Proteome of the mouse pituitary TtT/GF cell line (rows 1–245 of 1961)

TtT/GF is a non-endocrine mouse pituitary cell line derived from a thyrotropic pituitary tumour induced by radiothyroidectomy. It is widely used as a model of folliculostellate cells, but it also shows pericyte-like features. Cells were grown in SILAC media with vehicle, with TGFβ, or with the TGFβ receptor I inhibitor SB431542, and the measurements from all conditions are combined here.

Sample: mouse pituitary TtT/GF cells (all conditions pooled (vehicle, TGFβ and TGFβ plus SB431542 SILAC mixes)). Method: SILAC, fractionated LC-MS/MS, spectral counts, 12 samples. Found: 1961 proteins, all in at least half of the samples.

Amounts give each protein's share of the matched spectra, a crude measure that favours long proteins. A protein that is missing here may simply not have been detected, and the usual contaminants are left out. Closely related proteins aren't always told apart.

| Gene | Protein | Amount (%) |
| --- | --- | --- |
| Actg1 | Actin, cytoplasmic 2 | 3.1 |
| Vim | Vimentin | 2.3 |
| Plec | Plectin | 1.7 |
| Flna | Filamin-A | 1.4 |
| Eno1 | Alpha-enolase | 1.3 |
| Pkm | Pyruvate kinase PKM | 1.2 |
| Myh9 | Myosin-9 | 0.97 |
| Lgals1 | Galectin-1 | 0.96 |
| Flnb | Filamin-B | 0.92 |
| Ahnak | AHNAK nucleoprotein | 0.89 |
| Fn1 | Fibronectin | 0.86 |
| H4c1 | Histone H4 | 0.84 |
| Tln1 | Talin-1 | 0.8 |
| Gapdh | Glyceraldehyde-3-phosphate dehydrogenase | 0.77 |
| Hsp90ab1 | Heat shock protein HSP 90-beta | 0.76 |
| Eef1a1 | Elongation factor 1-alpha 1 | 0.68 |
| Hspa5 | Endoplasmic reticulum chaperone BiP | 0.6 |
| Hsp90b1 | Endoplasmin | 0.59 |
| Pgk1 | Phosphoglycerate kinase 1 | 0.58 |
| Tuba1b | Tubulin alpha-1B chain | 0.53 |
| Lmna | Prelamin-A/C | 0.52 |
| Hspa8 | Heat shock cognate 71 kDa protein | 0.51 |
| Actn4 | Alpha-actinin-4 | 0.51 |
| Sptan1 | Spectrin alpha chain, non-erythrocytic 1 | 0.5 |
| Cltc | Clathrin heavy chain 1 | 0.49 |
| Anxa2 | Annexin A2 | 0.45 |
| H2bc4 | Histone H2B type 1-C/E/G | 0.44 |
| Lrp1 | Prolow-density lipoprotein receptor-related protein 1 | 0.43 |
| Eef2 | Elongation factor 2 | 0.42 |
| Tubb4b | Tubulin beta-4B chain | 0.41 |
| Vcl | Vinculin | 0.41 |
| Acta2 | Actin, aortic smooth muscle | 0.4 |
| Nes | Nestin | 0.39 |
| Atp5f1b | ATP synthase F(1) complex catalytic subunit beta, mitochondrial | 0.38 |
| Hspd1 | 60 kDa heat shock protein, mitochondrial | 0.37 |
| Msn | Moesin | 0.36 |
| Dync1h1 | Cytoplasmic dynein 1 heavy chain 1 | 0.36 |
| Sptbn1 | Spectrin beta chain, non-erythrocytic 1 | 0.36 |
| Col1a1 | Collagen alpha-1(I) chain | 0.35 |
| Anxa1 | Annexin A1 | 0.34 |
| Hspa9 | Stress-70 protein, mitochondrial | 0.31 |
| Flnc | Filamin-C | 0.31 |
| Serpinh1 | Serpin H1 | 0.31 |
| Iqgap1 | Ras GTPase-activating-like protein IQGAP1 | 0.31 |
| Vcp | Transitional endoplasmic reticulum ATPase | 0.3 |
| Col1a2 | Collagen alpha-2(I) chain | 0.3 |
| P4hb | Protein disulfide-isomerase | 0.26 |
| Aldoa | Fructose-bisphosphate aldolase A | 0.26 |
| Myof | Myoferlin | 0.26 |
| Ipo5 | Importin-5 | 0.25 |
| Tpi1 | Triosephosphate isomerase | 0.24 |
| Fbln2 | Fibulin-2 | 0.24 |
| Eprs1 | Bifunctional glutamate/proline--tRNA ligase | 0.23 |
| Rtn4 | Reticulon-4 | 0.22 |
| Hspa4 | Heat shock 70 kDa protein 4 | 0.22 |
| Hnrnpa1 | Heterogeneous nuclear ribonucleoprotein A1 | 0.21 |
| Fasn | Fatty acid synthase | 0.21 |
| Cct3 | T-complex protein 1 subunit gamma | 0.21 |
| Actn1 | Alpha-actinin-1 | 0.21 |
| Uba1 | Ubiquitin-like modifier-activating enzyme 1 | 0.21 |
| Fbn1 | Fibrillin-1 | 0.2 |
| Eif4a1 | Eukaryotic initiation factor 4A-I | 0.2 |
| Atp5f1a | ATP synthase F(1) complex subunit alpha, mitochondrial | 0.2 |
| Pdia6 | Protein disulfide-isomerase A6 | 0.2 |
| Khsrp | Far upstream element-binding protein 2 | 0.19 |
| Eef1d | Elongation factor 1-delta | 0.19 |
| Prdx1 | Peroxiredoxin-1 | 0.19 |
| Mdh2 | Malate dehydrogenase, mitochondrial | 0.19 |
| Aco2 | Aconitate hydratase, mitochondrial | 0.19 |
| Pdia3 | Protein disulfide-isomerase A3 | 0.19 |
| Ldha | L-lactate dehydrogenase A chain | 0.18 |
| Vars1 | Valine--tRNA ligase | 0.18 |
| Hsp90aa1 | Heat shock protein HSP 90-alpha | 0.18 |
| Rpl23 | Large ribosomal subunit protein uL14 | 0.18 |
| Rnh1 | Ribonuclease inhibitor | 0.18 |
| Pfkl | ATP-dependent 6-phosphofructokinase, liver type | 0.18 |
| Rplp0 | Large ribosomal subunit protein uL10 | 0.18 |
| Myo1c | Unconventional myosin-Ic | 0.17 |
| Cct2 | T-complex protein 1 subunit beta | 0.17 |
| Aldh1l2 | Mitochondrial 10-formyltetrahydrofolate dehydrogenase | 0.17 |
| Cand1 | Cullin-associated NEDD8-dissociated protein 1 | 0.17 |
| Ywhae | 14-3-3 protein epsilon | 0.17 |
| Rpl7a | Large ribosomal subunit protein eL8 | 0.17 |
| Anxa6 | Annexin A6 | 0.17 |
| Ckap4 | Cytoskeleton-associated protein 4 | 0.17 |
| Rack1 | Small ribosomal subunit protein RACK1 | 0.16 |
| Kpnb1 | Importin subunit beta-1 | 0.16 |
| Rrbp1 | Ribosome-binding protein 1 | 0.16 |
| Tagln2 | Transgelin-2 | 0.16 |
| Aldh2 | Aldehyde dehydrogenase, mitochondrial | 0.16 |
| Mybbp1a | Myb-binding protein 1A | 0.16 |
| Rpsa | Small ribosomal subunit protein uS2 | 0.16 |
| Nme1 | Nucleoside diphosphate kinase A | 0.15 |
| Snd1 | Staphylococcal nuclease domain-containing protein 1 | 0.15 |
| Pgam1 | Phosphoglycerate mutase 1 | 0.15 |
| Hnrnpm | Heterogeneous nuclear ribonucleoprotein M | 0.15 |
| Hspg2 | Basement membrane-specific heparan sulfate proteoglycan core protein | 0.15 |
| Hsph1 | Heat shock protein 105 kDa | 0.15 |
| Mthfd1l | Monofunctional C1-tetrahydrofolate synthase, mitochondrial | 0.15 |
| Rps3 | Small ribosomal subunit protein uS3 | 0.15 |
| Psmd2 | 26S proteasome non-ATPase regulatory subunit 2 | 0.15 |
| P4ha1 | Prolyl 4-hydroxylase subunit alpha-1 | 0.15 |
| Rpl4 | Large ribosomal subunit protein uL4 | 0.15 |
| Cct5 | T-complex protein 1 subunit epsilon | 0.15 |
| Capn2 | Calpain-2 catalytic subunit | 0.15 |
| Cct8 | T-complex protein 1 subunit theta | 0.14 |
| Lgals3 | Galectin-3 | 0.14 |
| Dpysl2 | Dihydropyrimidinase-related protein 2 | 0.14 |
| Hdlbp | Vigilin | 0.14 |
| Ddx3x | ATP-dependent RNA helicase DDX3X | 0.14 |
| Acly | ATP-citrate synthase | 0.14 |
| Hnrnpk | Heterogeneous nuclear ribonucleoprotein K | 0.14 |
| Pfn1 | Profilin-1 | 0.14 |
| Pabpc1 | Polyadenylate-binding protein 1 | 0.14 |
| Ap2b1 | AP-2 complex subunit beta | 0.14 |
| Canx | Calnexin | 0.14 |
| Hnrnpl | Heterogeneous nuclear ribonucleoprotein L | 0.14 |
| Cnn2 | Calponin-2 | 0.14 |
| Shmt2 | Serine hydroxymethyltransferase, mitochondrial | 0.14 |
| Ubqln2 | Ubiquilin-2 | 0.14 |
| Hyou1 | Hypoxia up-regulated protein 1 | 0.14 |
| Dpysl3 | Dihydropyrimidinase-related protein 3 | 0.14 |
| Tars1 | Threonine--tRNA ligase 1, cytoplasmic | 0.14 |
| Gpi | Glucose-6-phosphate isomerase | 0.14 |
| Atp2a2 | Sarcoplasmic/endoplasmic reticulum calcium ATPase 2 | 0.13 |
| Ugdh | UDP-glucose 6-dehydrogenase | 0.13 |
| Rpn2 | Dolichyl-diphosphooligosaccharide--protein glycosyltransferase subunit 2 | 0.13 |
| Eef1g | Elongation factor 1-gamma | 0.13 |
| Ap2a2 | AP-2 complex subunit alpha-2 | 0.13 |
| Cct4 | T-complex protein 1 subunit delta | 0.13 |
| Rars1 | Arginine--tRNA ligase, cytoplasmic | 0.13 |
| Stip1 | Stress-induced-phosphoprotein 1 | 0.13 |
| Pck2 | Phosphoenolpyruvate carboxykinase [GTP], mitochondrial | 0.13 |
| Pcbp1 | Poly(rC)-binding protein 1 | 0.13 |
| Serpinb6 | Serpin B6 | 0.13 |
| Ncl | Nucleolin | 0.13 |
| Gsn | Gelsolin | 0.13 |
| Phgdh | D-3-phosphoglycerate dehydrogenase | 0.13 |
| Rpn1 | Dolichyl-diphosphooligosaccharide--protein glycosyltransferase subunit 1 | 0.13 |
| Pa2g4 | Proliferation-associated protein 2G4 | 0.13 |
| Atp1a1 | Sodium/potassium-transporting ATPase subunit alpha-1 | 0.13 |
| Taldo1 | Transaldolase | 0.13 |
| Cfl1 | Cofilin-1 | 0.13 |
| Itgb1 | Integrin beta-1 | 0.13 |
| Hnrnpu | Heterogeneous nuclear ribonucleoprotein U | 0.13 |
| Tcp1 | T-complex protein 1 subunit alpha | 0.13 |
| Ddx5 | Probable ATP-dependent RNA helicase DDX5 | 0.13 |
| Hnrnpa2b1 | Heterogeneous nuclear ribonucleoproteins A2/B1 | 0.12 |
| Esd | S-formylglutathione hydrolase | 0.12 |
| Calr | Calreticulin | 0.12 |
| Gdi2 | Rab GDP dissociation inhibitor beta | 0.12 |
| Pls3 | Plastin-3 | 0.12 |
| Cspg4 | Chondroitin sulfate proteoglycan 4 | 0.12 |
| Csrp1 | Cysteine and glycine-rich protein 1 | 0.12 |
| Lmnb1 | Lamin-B1 | 0.12 |
| Tkt | Transketolase | 0.12 |
| Ppp1ca | Serine/threonine-protein phosphatase PP1-alpha catalytic subunit | 0.12 |
| Aldh18a1 | Delta-1-pyrroline-5-carboxylate synthase | 0.12 |
| Rps4x | Small ribosomal subunit protein eS4 | 0.12 |
| Ppib | Peptidyl-prolyl cis-trans isomerase B | 0.12 |
| Rpl3 | Large ribosomal subunit protein uL3 | 0.12 |
| Pdia4 | Protein disulfide-isomerase A4 | 0.12 |
| Ogdh | 2-oxoglutarate dehydrogenase complex component E1 | 0.12 |
| Uqcrc2 | Cytochrome b-c1 complex subunit 2, mitochondrial | 0.12 |
| Aars1 | Alanine--tRNA ligase, cytoplasmic | 0.11 |
| Psat1 | Phosphoserine aminotransferase | 0.11 |
| Cap1 | Adenylyl cyclase-associated protein 1 | 0.11 |
| Gstp1 | Glutathione S-transferase P 1 | 0.11 |
| Atic | Bifunctional purine biosynthesis protein ATIC | 0.11 |
| Utrn | Utrophin | 0.11 |
| Psmd1 | 26S proteasome non-ATPase regulatory subunit 1 | 0.11 |
| Ptbp1 | Polypyrimidine tract-binding protein 1 | 0.11 |
| Rpl12 | Large ribosomal subunit protein uL11 | 0.11 |
| Arhgdia | Rho GDP-dissociation inhibitor 1 | 0.11 |
| Rps18 | Small ribosomal subunit protein uS13 | 0.11 |
| Actr3 | Actin-related protein 3 | 0.11 |
| Cnn3 | Calponin-3 | 0.11 |
| Wdr1 | WD repeat-containing protein 1 | 0.11 |
| Ahcy | Adenosylhomocysteinase | 0.11 |
| Hk1 | Hexokinase-1 | 0.11 |
| Oat | Ornithine aminotransferase, mitochondrial | 0.11 |
| Slc25a3 | Solute carrier family 25 member 3 | 0.11 |
| Vat1 | Synaptic vesicle membrane protein VAT-1 homolog | 0.11 |
| Acat1 | Acetyl-CoA acetyltransferase, mitochondrial | 0.11 |
| Uggt1 | UDP-glucose:glycoprotein glucosyltransferase 1 | 0.11 |
| G3bp1 | Ras GTPase-activating protein-binding protein 1 | 0.11 |
| Kif5b | Kinesin-1 heavy chain | 0.11 |
| Atp5pd | ATP synthase peripheral stalk subunit d, mitochondrial | 0.11 |
| Eif3a | Eukaryotic translation initiation factor 3 subunit A | 0.11 |
| Hnrnph1 | Heterogeneous nuclear ribonucleoprotein H | 0.11 |
| Map4 | Microtubule-associated protein 4 | 0.1 |
| Ywhaz | 14-3-3 protein zeta/delta | 0.1 |
| Cct6a | T-complex protein 1 subunit zeta | 0.1 |
| Txnrd1 | Thioredoxin reductase 1, cytoplasmic | 0.1 |
| Eif4g1 | Eukaryotic translation initiation factor 4 gamma 1 | 0.1 |
| Anxa5 | Annexin A5 | 0.1 |
| Hnrnpa3 | Heterogeneous nuclear ribonucleoprotein A3 | 0.1 |
| Cct7 | T-complex protein 1 subunit eta | 0.1 |
| Copa | Coatomer subunit alpha | 0.1 |
| Acaa2 | 3-ketoacyl-CoA thiolase, mitochondrial | 0.099 |
| Pcna | Proliferating cell nuclear antigen | 0.099 |
| Napa | Alpha-soluble NSF attachment protein | 0.098 |
| Etfa | Electron transfer flavoprotein subunit alpha, mitochondrial | 0.098 |
| Tubb2a | Tubulin beta-2A chain | 0.098 |
| Copg1 | Coatomer subunit gamma-1 | 0.098 |
| Rps3a | Small ribosomal subunit protein eS1 | 0.097 |
| Vapb | Vesicle-associated membrane protein-associated protein B | 0.097 |
| Rpl5 | Large ribosomal subunit protein uL18 | 0.097 |
| Eif2s1 | Eukaryotic translation initiation factor 2 subunit 1 | 0.096 |
| Psmb1 | Proteasome subunit beta type-1 | 0.096 |
| Rpl30 | Large ribosomal subunit protein eL30 | 0.095 |
| Prdx5 | Peroxiredoxin-5, mitochondrial | 0.095 |
| Psmc6 | 26S proteasome regulatory subunit 10B | 0.094 |
| Got2 | Aspartate aminotransferase, mitochondrial | 0.094 |
| Ywhaq | 14-3-3 protein theta | 0.094 |
| Ppia | Peptidyl-prolyl cis-trans isomerase A | 0.094 |
| Sec31a | Protein transport protein Sec31A | 0.094 |
| Vps35 | Vacuolar protein sorting-associated protein 35 | 0.094 |
| Eef1b | Elongation factor 1-beta | 0.093 |
| Glud1 | Glutamate dehydrogenase 1, mitochondrial | 0.093 |
| Nono | Non-POU domain-containing octamer-binding protein | 0.093 |
| Dars1 | Aspartate--tRNA ligase, cytoplasmic | 0.093 |
| Hnrnpc | Heterogeneous nuclear ribonucleoproteins C1/C2 | 0.093 |
| Vdac1 | Non-selective voltage-gated ion channel VDAC1 | 0.093 |
| Ybx1 | Y-box-binding protein 1 | 0.092 |
| Gars1 | Glycine--tRNA ligase | 0.092 |
| Srrm2 | Serine/arginine repetitive matrix protein 2 | 0.092 |
| Dhx9 | ATP-dependent RNA helicase A | 0.092 |
| Ckb | Creatine kinase B-type | 0.091 |
| Dlat | Dihydrolipoyllysine-residue acetyltransferase component of pyruvate dehydrogenase complex, mitochondrial | 0.091 |
| Rps8 | Small ribosomal subunit protein eS8 | 0.091 |
| Npepps | Puromycin-sensitive aminopeptidase | 0.089 |
| Rps2 | Small ribosomal subunit protein uS5 | 0.088 |
| Sfpq | Splicing factor, proline- and glutamine-rich | 0.088 |
| Pdlim5 | PDZ and LIM domain protein 5 | 0.088 |
| Eif3b | Eukaryotic translation initiation factor 3 subunit B | 0.087 |
| Uso1 | General vesicular transport factor p115 | 0.087 |
| Ddx39b | Spliceosome RNA helicase Ddx39b | 0.087 |
| Asns | Asparagine synthetase [glutamine-hydrolyzing] | 0.087 |
| Rps25 | Small ribosomal subunit protein eS25 | 0.087 |
| Slc25a5 | ADP/ATP translocase 2 | 0.087 |
| Mtap | S-methyl-5'-thioadenosine phosphorylase | 0.086 |
| Immt | MICOS complex subunit Mic60 | 0.086 |
| Hadha | Trifunctional enzyme subunit alpha, mitochondrial | 0.086 |
| Eea1 | Early endosome antigen 1 | 0.086 |

Cytoskeletal and adhesion proteins dominate the top of the list, including cytoplasmic actin, vimentin, plectin, filamins, myosin-9 and talin-1. Fibronectin, type I collagen chains, Serpin H1, smooth muscle actin and nestin also rank high, which fits the mesenchymal, pericyte-like character described for this line. Pituitary hormones do not appear among the most abundant proteins, as expected for a non-endocrine line.